**TG 18:1_18:1_25:1**

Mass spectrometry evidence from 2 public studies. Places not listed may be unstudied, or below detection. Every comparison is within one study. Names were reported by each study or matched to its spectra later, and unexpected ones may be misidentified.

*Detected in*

* MIA PaCa-2 cells (Homo sapiens); 1 study
* PANC-1 cells (Homo sapiens); 1 study
* white adipose tissue (Homo sapiens); 1 study